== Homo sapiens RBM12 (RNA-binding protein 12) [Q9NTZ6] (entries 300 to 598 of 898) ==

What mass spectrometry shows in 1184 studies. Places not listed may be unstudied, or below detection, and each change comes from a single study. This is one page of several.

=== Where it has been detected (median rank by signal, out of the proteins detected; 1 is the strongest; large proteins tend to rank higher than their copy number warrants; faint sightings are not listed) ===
- stem cell-derived islets [#1200 of 4700 (1 study)]
- UM-UC-3 cells [#1100 of 4100 (2 studies)]
- U-87 MG cells [#1500 of 7400 (3 studies, 910 to 1600)]
- MRC-5 cells [#1200 of 4700 (2 studies, 1100 to 1300)]
- IMR-90 cells [#1500 of 7500 (1 study)]
- AML blasts [#1300 of 5800 (2 studies, 940 to 1700)]
- MDA-MB-231 cells [#1200 of 4700 (35 studies, middle half 880 to 1500)]
- MEG-01 cells [#1500 of 7300 (2 studies, 1300 to 1800)]
- HSB-2 cells [#1000 of 3300 (1 study)]
- A549 cells [#1400 of 6300 (26 studies, middle half 1100 to 1800)]
- AC16 cells [#1400 of 6500 (2 studies, 1000 to 1900)]
- cholangiocytes [#1500 of 7500 (1 study)]
- LUHMES cells [#1200 of 4700 (2 studies, 1000 to 1400)]
- HUVEC-CS cells [#1400 of 5900 (1 study)]
- ABC-1 cells [#1000 of 3300 (1 study)]
- fibroblasts [#1500 of 6800 (5 studies, 990 to 2700)]
- SU.86.86 cells [#1600 of 7900 (1 study)]
- A673 cells [#1400 of 5900 (2 studies, 790 to 2000)]
- glioblastoma cells [#1400 of 6400 (5 studies, 590 to 4500)]
- kidney endothelial cells [#1700 of 8500 (1 study)]
- HUVEC [#1400 of 6300 (6 studies, 840 to 3200)]
- lung endothelial cells [#1700 of 8500 (1 study)]
- HCCLM3 cells [#1400 of 5800 (1 study)]
- HMy2.C1R cells [#1600 of 7700 (1 study)]
- HT-29 cells [#1600 of 7500 (5 studies, 940 to 2300)]
- DAOY cells [#1400 of 5900 (2 studies, 1100 to 1700)]
- Ramos cells [#1200 of 4500 (5 studies, 1100 to 1300)]
- MOLM-13 cells [#1400 of 5800 (3 studies, 1300 to 2200)]
- Mono-Mac-6 cells [#1400 of 6000 (1 study)]
- LNCaP cells [#1300 of 5000 (8 studies, middle half 1100 to 1400)]
- Caki-2 cells [#1100 of 3300 (1 study)]
- SK-MEL-147 cells [#1700 of 8000 (1 study)]
- A549 cells (Homo sapiens with Influenza B virus) [#1400 of 5300 (1 study)]
- iPSC-derived neurons [#1500 of 6800 (6 studies, 690 to 4100)]
- H9 embryonic stem cells [#1300 of 4600 (1 study)]
- oral squamous cell carcinoma [#1300 of 4600 (1 study)]
- colon submucosa/wall [#1000 of 3000 (1 study)]
- Ewing sarcoma cells [#1600 of 7300 (1 study)]
- SK-BR-3 cells [#1400 of 5600 (3 studies, 600 to 2100)]
- cancer-associated fibroblasts [#1500 of 6700 (2 studies, 1000 to 2000)]
- MM.1S cells [#1400 of 5600 (8 studies, middle half 1200 to 1500)]
- KM12 cells [#1400 of 5500 (2 studies, 690 to 2100)]
- prostate cancer cells [#1600 of 7100 (3 studies, 270 to 1600)]
- HCT116 cells [#1400 of 5300 (33 studies, middle half 1100 to 1500)]
- peripheral blood leukemia cells [#1400 of 5600 (3 studies, 1300 to 1500)]
- bone marrow leukemic blasts [#880 of 2200 (1 study)]
- ECRF24 cells [#1100 of 3300 (1 study)]
- HPAC cells [#1300 of 4300 (2 studies, 1100 to 1400)]
- iPSC-derived cardiomyocytes [#1500 of 6000 (7 studies, 780 to 1900)]
- colon organoids [#1400 of 5400 (2 studies, 1300 to 1500)]
- THP-1 macrophages (Homo sapiens with Vaccinia virus) [#1600 of 7200 (1 study)]
- B cells [#1000 of 2900 (3 studies, 670 to 1600)]
- BLM cells [#1700 of 7700 (1 study)]
- MDA-MB-435 cells [#860 of 2000 (1 study)]
- DKFZ-BT66 cells [#1500 of 5700 (1 study)]
- T47D cells [#1300 of 4300 (8 studies, middle half 700 to 1500)]
- liver endothelial cells [#1800 of 8400 (1 study)]
- MOLT-16 cells [#1100 of 3400 (1 study)]
- choroid plexus organoids [#1500 of 6300 (1 study)]
- DU145 cells [#1500 of 6200 (2 studies, 1400 to 1700)]
- NCI-H2030 cells [#1500 of 5600 (2 studies, 1200 to 1700)]
- A549-hACE2 cells (Homo sapiens with Severe acute respiratory syndrome coronavirus 2) [#1600 of 6700 (1 study)]
- SU-DIPGXIII cells [#990 of 2600 (1 study)]
- MM6 cells [#1500 of 5900 (1 study)]
- U937 cells [#1400 of 5400 (6 studies, 1100 to 1900)]
- pancreatic duct-like organoids [#1400 of 5200 (2 studies, 1400 to 1500)]
- neuroepithelial stem cells [#1100 of 3200 (1 study)]
- aortic endothelial cells [#1500 of 6100 (2 studies, 1400 to 1700)]
- brain microvascular endothelial cells [#1400 of 4900 (5 studies, 1100 to 1500)]
- LPS141 cells [#1600 of 6600 (1 study)]
- PC-3 cells [#1500 of 5800 (10 studies, middle half 1100 to 1700)]
- MCF-7 cells [#1400 of 4800 (28 studies, middle half 1000 to 1600)]
- RD cells [#1800 of 7700 (2 studies, 1700 to 1800)]
- HCC1937 cells [#1300 of 4100 (1 study)]
- H4 neuroglioma cells [#1200 of 3500 (1 study)]
- MO3.13 cells [#1000 of 2600 (2 studies, 780 to 1300)]
- NCI-H292 cells [#910 of 2000 (1 study)]
- A549-hACE2 cells [#1700 of 6700 (1 study)]
- THP-1 macrophages [#1400 of 4800 (8 studies, middle half 1200 to 1900)]
- BE(2)-C cells [#1500 of 5400 (2 studies, 1400 to 1600)]
- blood outgrowth endothelial cells [#1800 of 8300 (1 study)]
- Panc-1 cells [#1600 of 5900 (7 studies, 1100 to 2000)]
- A431 cells [#1600 of 6200 (4 studies, 1300 to 2300)]
- LM3 cells [#1500 of 5300 (1 study)]
- T cells [#1200 of 3700 (7 studies, 850 to 1600)]
- ovarian carcinoma [#1400 of 4400 (1 study)]
- SUM159PT cells [#1500 of 5600 (5 studies, 630 to 1600)]
- THP-1 cells [#1400 of 4400 (19 studies, middle half 1200 to 1600)]
- cardiac endothelial cells [#1900 of 8400 (1 study)]
- UPMD2 cells [#1100 of 3200 (1 study)]
- SW480 and SW620 cells [#1200 of 3700 (1 study)]
- aortic smooth muscle cells [#1500 of 5300 (1 study)]
- tumor [#1600 of 6200 (1 study)]
- THP-1 cells (Homo sapiens with Semliki Forest virus) [#1400 of 4900 (1 study)]
- BT40 cells [#1400 of 4600 (1 study)]
- BT-20 cells [#1600 of 6000 (2 studies, 1500 to 1700)]
- skeletal muscle fibers [#1000 of 2400 (1 study)]
- small airway [#1100 of 2600 (1 study)]
- triple-negative breast cancer cells [#980 of 2300 (1 study)]
- SQ20B cells [#1200 of 3200 (1 study)]
- conventional CD4+ T cells [#1100 of 3000 (1 study)]
- articular chondrocytes [#1800 of 7200 (1 study)]
- A-498 cells [#1500 of 5300 (2 studies, 1300 to 1800)]
- HEL cells [#1500 of 5500 (1 study)]
- pancreatic cancer cells [#1700 of 6300 (3 studies, 1000 to 2000)]
- TT cells [#1900 of 8100 (1 study)]
- bone marrow [#1300 of 3800 (2 studies)]
- HMC3 cells [#1900 of 8100 (2 studies, 1400 to 2300)]
- peripheral blood AML blasts [#1600 of 5500 (1 study)]
- iPSC-derived midbrain progenitor cells [#1700 of 6700 (1 study)]
- MUTZ-3 cells [#1400 of 4200 (1 study)]
- spleen [#1200 of 3200 (1 study)]
- regulatory T cells [#1200 of 3100 (1 study)]
- Caco-2 cells [#1500 of 4900 (6 studies, 580 to 2900)]
- MCF10A cells [#1600 of 6000 (8 studies, middle half 1100 to 1800)]
- LN-18 cells [#1000 of 2300 (1 study)]
- skin fibroblasts [#1400 of 4300 (8 studies, middle half 1300 to 1600)]
- JSQ-3 cells [#1200 of 3300 (1 study)]
- bile duct [#1500 of 4600 (1 study)]
- SKOV3-IP1 cells [#1700 of 6300 (1 study)]
- HepAD38 cells [#1400 of 4400 (1 study)]
- HFF-1 cells (Homo sapiens with Human betaherpesvirus 5) [#1500 of 5100 (1 study)]
- coronary artery endothelial cells [#1500 of 4700 (3 studies, 970 to 1700)]
- NCI-H838 cells [#1200 of 3100 (1 study)]
- Capan-2 cells [#1300 of 3700 (2 studies, 1100 to 1500)]
- pancreas [#1500 of 4500 (5 studies, 1100 to 1900)]
- patient-derived glioblastoma cells [#1400 of 4100 (1 study)]
- colorectal adenoma [#1600 of 5200 (2 studies, 1400 to 1700)]
- SK-N-BE(2)-C cells [#1500 of 4700 (1 study)]
- RPE1 cells [#1400 of 3800 (4 studies, 760 to 1700)]
- 1BR3-hTERT cells [#1900 of 7400 (1 study)]
- fibroblasts (Homo sapiens with Murine respirovirus) [#1900 of 7300 (1 study)]
- hCMEC/D3 cells [#1600 of 5500 (2 studies, 1300 to 2000)]
- NCI-H660 cells [#2100 of 9500 (1 study)]
- LS174T cells [#1500 of 4700 (2 studies, 1200 to 1900)]
- HPAF-II cells [#1400 of 3800 (2 studies, 1100 to 1600)]
- acute myeloid leukemia cells [#1500 of 4300 (1 study)]
- endothelial colony forming cells [#2000 of 8300 (1 study)]
- induced regulatory T cells [#1300 of 3500 (1 study)]
- cartilage chondrocytes [#1200 of 3100 (1 study)]
- breast [#1800 of 6600 (2 studies, 1400 to 2200)]
- ChiPS4 cells [#1400 of 3900 (1 study)]
- testis [#1700 of 5700 (1 study)]
- ACHN cells [#1300 of 3400 (1 study)]
- SCC61 cells [#1300 of 3300 (1 study)]
- RPTEC/TERT1 cells [#1300 of 3300 (2 studies)]
- ARPE-19 cells [#1800 of 6600 (2 studies, 1400 to 2300)]
- cardiac organoids [#1600 of 5200 (2 studies, 1500 to 1800)]
- colon [#1500 of 4400 (5 studies, 860 to 2300)]
- ERα-CALUX cells [#1600 of 4700 (1 study)]
- NCI-H1975 cells [#1700 of 5500 (2 studies, 1400 to 2000)]
- synovial fibroblasts [#1800 of 6000 (1 study)]
- WM-266-4 cells [#1100 of 2500 (1 study)]
- colon cancer cells [#1800 of 6100 (1 study)]
- kidney organoids [#1400 of 3800 (2 studies, 1200 to 1600)]
- ovarian tumor [#2000 of 7300 (3 studies, 1400 to 2000)]
- DLD-1 cells [#1500 of 4200 (8 studies, middle half 1300 to 1800)]
- epithelium overlying fibroblastic foci [#1200 of 2500 (1 study)]
- HEK293T cells (Homo sapiens with Severe acute respiratory syndrome coronavirus 2) [#1700 of 5200 (1 study)]
- lung [#1800 of 5800 (5 studies, 1300 to 2300)]
- iPSC-derived microglia [#1900 of 6700 (2 studies, 1600 to 2200)]
- lung microvascular endothelial cells [#1600 of 4600 (1 study)]
- HaCaT cells [#1800 of 5800 (5 studies, 990 to 3100)]
- bladder cancer cell lines [#1600 of 4900 (1 study)]
- tonsil [#1600 of 5000 (1 study)]
- endothelial cells [#1500 of 4300 (1 study)]
- HBEC3-KT cells [#1600 of 4600 (1 study)]
- bone marrow mesenchymal stem cells [#1800 of 5500 (2 studies, 960 to 2500)]
- iPSC-derived macrophages [#2000 of 7200 (2 studies, 1000 to 3000)]
- UMRC-2 cells [#1200 of 2400 (1 study)]
- A549-ACE2 cells (Homo sapiens with Severe acute respiratory syndrome-related coronavirus) [#1800 of 5700 (1 study)]
- RD cells (Homo sapiens with Enterovirus A71) [#1200 of 2600 (1 study)]
- liver metastasis [#2000 of 7000 (1 study)]
- NCH82 cells [#1200 of 2600 (1 study)]
- foreskin fibroblasts [#1700 of 5100 (2 studies, 1600 to 1800)]
- 786-O cells [#1100 of 2200 (1 study)]
- 92-1 cells [#1300 of 2900 (1 study)]
- honeycomb cyst airway [#1400 of 3500 (1 study)]
- kidney tubulointerstitium [#2000 of 6800 (1 study)]
- breast tumor [#1500 of 4100 (7 studies, 1100 to 1800)]
- prostate [#1600 of 4700 (2 studies, 1500 to 1800)]
- mesenchymal stem cells [#1900 of 6300 (3 studies, 1600 to 2100)]
- adipose tissue mast cells [#1300 of 3000 (1 study)]
- UPMM3 cells [#1400 of 3200 (1 study)]
- intrahepatic cholangiocarcinoma cell lines [#1300 of 2700 (1 study)]
- CD8+ CAR-T cells [#2000 of 6400 (1 study)]
- THP-1 cells (Homo sapiens with Mycobacterium marinum) [#1400 of 3100 (1 study)]
- Caki-1 cells [#1300 of 2800 (2 studies, 1100 to 1500)]
- Huh7 xenograft tumor (Homo sapiens with Mus musculus) [#1600 of 4400 (1 study)]
- QH cells [#1500 of 3500 (1 study)]
- placenta [#980 of 1600 (1 study)]
- umbilical vein endothelial cells [#1800 of 5600 (4 studies, 1400 to 2500)]
- dentate gyrus [#1700 of 4900 (1 study)]
- skin [#1700 of 4700 (5 studies, 1500 to 2300)]
- kidney tubular epithelial cells [#2400 of 9200 (1 study)]
- AMO-1 cells [#1600 of 3900 (2 studies, 930 to 2200)]
- hepatic progenitor cells [#1400 of 3400 (1 study)]
- nasal epithelium ALI culture [#1600 of 4300 (1 study)]
- kidney tubules [#1700 of 5000 (1 study)]
- PC-3 and PC-3M cells [#1300 of 2600 (1 study)]
- SUIT-2 cells [#1200 of 2500 (1 study)]
- nasal epithelium ALI culture (Homo sapiens with Severe acute respiratory syndrome coronavirus 2) [#1600 of 4300 (1 study)]
- HPDE cells [#1300 of 2500 (1 study)]
- endometrium [#1600 of 4000 (1 study)]
- adrenal gland [#2000 of 6300 (3 studies, 1300 to 2500)]
- CD3+ T cells [#1400 of 3100 (1 study)]
- MKN cells [#1200 of 2200 (1 study)]
- activated CD4+ T cells [#1500 of 3400 (1 study)]
- pleura [#1900 of 5500 (1 study)]
- dermal lymphatic endothelial cells [#1700 of 4600 (1 study)]
- pancreatic stellate cells [#1600 of 4200 (1 study)]
- esophagus [#1900 of 5800 (3 studies, 1500 to 2400)]
- colorectal tumor [#1800 of 5100 (4 studies, 1100 to 1800)]
- Huh-7 Lunet cells [#1300 of 2700 (1 study)]
- OMM2.5 cells [#1500 of 3400 (1 study)]
- NCI-H1650 cells [#1500 of 3300 (1 study)]
- monocytes [#1400 of 2800 (3 studies, 1200 to 2000)]
- thymus [#1400 of 3100 (1 study)]
- A549 cells (Homo sapiens with Severe acute respiratory syndrome coronavirus 2) [#1600 of 4100 (4 studies, 1200 to 1800)]
- breast cell lines [#1200 of 2300 (1 study)]
- olfactory neuroepithelial cells [#1400 of 2900 (1 study)]
- bronchial epithelial cells [#1900 of 5500 (1 study)]
- iPSC-derived astrocytes [#2100 of 6800 (4 studies, 1900 to 2600)]
- fibroblasts (Homo sapiens with human cytomegalovirus) [#2100 of 6600 (1 study)]
- pancreatic islets [#1800 of 4700 (3 studies, 1600 to 1900)]
- organotypic epidermis [#2100 of 6700 (1 study)]
- AsPC-1 cells [#1600 of 4000 (3 studies, 640 to 1700)]
- HK-2 cells [#1800 of 4600 (2 studies, 1600 to 1900)]
- pancreatic tumor [#2300 of 8200 (2 studies, 2300 to 2400)]
- SK-N-SH cells (Homo sapiens with West Nile virus) [#1500 of 3200 (1 study)]
- blood neutrophils [#1600 of 3900 (6 studies, 470 to 1900)]
- differentiated neurons [#1500 of 3200 (1 study)]
- iPSC-derived midbrain dopaminergic neurons [#2100 of 6800 (2 studies, 1900 to 2400)]
- skull bone marrow [#1700 of 4300 (1 study)]
- HFF-1 cells [#1800 of 4700 (4 studies, 1600 to 3200)]
- HCT-15 cells [#2000 of 5900 (2 studies, 1500 to 2500)]
- pancreatic stroma [#1900 of 5300 (1 study)]
- epidermis of skin equivalent [#1600 of 3700 (1 study)]
- bronchial epithelial cells (Homo sapiens with Severe acute respiratory syndrome-related coronavirus) [#1900 of 5400 (1 study)]
- HFFF-TERT fibroblasts (Homo sapiens with human cytomegalovirus) [#2000 of 5800 (1 study)]
- exocrine pancreas parenchyma [#2000 of 5900 (1 study)]
- SK-N-SH cells (Homo sapiens with Japanese encephalitis virus) [#1500 of 3200 (1 study)]
- UPMM2 cells [#1400 of 3000 (1 study)]
- melanoma [#2300 of 7300 (3 studies, 780 to 2500)]
- H4 cells [#1900 of 5100 (1 study)]
- 451Lu cells [#1700 of 4000 (1 study)]
- LGG275 astrocytoma cells [#1900 of 5300 (1 study)]
- CHP-212 cells [#1200 of 1900 (1 study)]
- BEAS-2B cells [#1400 of 2600 (3 studies, 680 to 1800)]
- low-density neutrophils [#1500 of 3200 (1 study)]
- dermal fibroblasts [#2000 of 5700 (9 studies, middle half 1800 to 2500)]
- colon mucosa [#1800 of 4600 (2 studies, 1500 to 2100)]
- N/TERT keratinocytes [#1800 of 4700 (1 study)]
- H1688 cells [#1200 of 2200 (1 study)]
- bronchoalveolar lavage fluid [#1800 of 4600 (1 study)]
- bronchial epithelial cells (Homo sapiens with Severe acute respiratory syndrome coronavirus 2) [#2000 of 5400 (1 study)]
- CHLA-266 cells [#1400 of 2700 (1 study)]
- jejunal enteroids [#2200 of 6700 (1 study)]
- pelvis bone marrow [#2000 of 5500 (1 study)]
- RH36 cells [#1800 of 4300 (1 study)]
- granulosa cells [#2000 of 5200 (2 studies, 1600 to 2300)]
- limbal epithelial stem cells [#1800 of 4100 (1 study)]
- umbilical cord blood [#1300 of 2200 (1 study)]
- skin mast cells [#1500 of 2900 (1 study)]
- exocrine pancreas [#2100 of 5800 (2 studies)]
- HSMM-C3 cells [#1800 of 4100 (1 study)]
- soleus muscle [#2100 of 5800 (1 study)]
- PANC-1 and stellate cell co-culture [#1300 of 2200 (1 study)]
- SF188 cells [#1500 of 2800 (1 study)]
- SK-MEL-239 cells [#1900 of 4700 (1 study)]
- cortical neurons [#1300 of 2200 (1 study)]
- blastocyst [#2100 of 5800 (1 study)]
- bone marrow plasma cells [#2000 of 4900 (2 studies)]
- intestinal organoid monolayers (Homo sapiens with microbial community) [#2200 of 6300 (1 study)]
- heart left ventricle [#2100 of 5600 (2 studies)]
- hepatocyte-like cells [#1600 of 3300 (1 study)]
- transplanted colon organoids [#1900 of 4700 (1 study)]
- MDA-MB-415 cells [#1800 of 4000 (1 study)]
- bone marrow mesenchymal stromal cells [#2000 of 4800 (2 studies, 1900 to 2100)]
- SK-N-SH cells [#1600 of 3300 (1 study)]
- vertebra [#2200 of 5700 (1 study)]
- podocytes [#1500 of 2700 (2 studies)]
- BxPC-3 cells [#1700 of 3300 (3 studies, 1500 to 1800)]
- heart [#1500 of 2800 (1 study)]
- HBLAK cells [#1400 of 2400 (1 study)]
- CD8+ T cell clones [#1600 of 2800 (1 study)]
- internal thoracic artery endothelial cells [#1600 of 3000 (1 study)]
- OE19 cells [#1700 of 3200 (1 study)]
- HFFF-TERT fibroblasts (Homo sapiens with Vaccinia virus) [#2400 of 6900 (2 studies, 1900 to 3000)]
- retinal pigment epithelium [#2500 of 7100 (1 study)]
- brain [#2100 of 4900 (4 studies, 1100 to 2600)]
- pancreatic cancer cell lines [#1800 of 3500 (1 study)]
- meibomian gland carcinoma cells [#1800 of 3800 (1 study)]
- SiHa cells (Homo sapiens with Human papillomavirus type 16) [#1900 of 3900 (1 study)]
- microglia [#2500 of 7200 (1 study)]
- HFFF-TERT fibroblasts [#2500 of 6900 (2 studies, 1900 to 3100)]
- keratinocytes [#1900 of 4200 (5 studies, 1500 to 2300)]
- lung tumor [#2100 of 4700 (5 studies, 1600 to 3500)]
- monocyte-derived mature dendritic cells [#1900 of 3900 (1 study)]